**Equus caballus RAB9A (Ras-related protein Rab-9A-like protein)**

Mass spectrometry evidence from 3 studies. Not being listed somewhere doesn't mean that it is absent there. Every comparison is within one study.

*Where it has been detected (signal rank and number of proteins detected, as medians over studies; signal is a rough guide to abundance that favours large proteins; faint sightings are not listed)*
superficial digital flexor tendon: rank 2600 of 4600 (1 study)
common digital extensor tendon: rank 2400 of 3800 (1 study)
myofibroblasts: rank 2200 of 3200 (1 study)
left ventricle: rank 2700 of 4500 (1 study)
right atrium: rank 2800 of 4800 (1 study)
left atrium: rank 2700 of 4500 (1 study)
right ventricle: rank 2800 of 4600 (1 study)